SCO1924 SUF system FeS cluster assembly SufBD core domain-containing protein, Streptomyces coelicolor

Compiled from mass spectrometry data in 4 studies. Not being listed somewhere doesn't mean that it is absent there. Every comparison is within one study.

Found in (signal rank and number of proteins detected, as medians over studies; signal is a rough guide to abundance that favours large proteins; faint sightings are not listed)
  cultured cells | #320 of 1900 (4 studies, 130 to 930)

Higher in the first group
  strain 2H1I vs wild type — Streptomyces coelicolor colonies grown on SFM agar — 1.9-fold (n=3)
  strain 8H1B vs wild type — Streptomyces coelicolor colonies grown on SFM agar — 1.8-fold (n=3)
  strain 9H1B vs wild type — Streptomyces coelicolor colonies grown on SFM agar — 1.8-fold (n=3)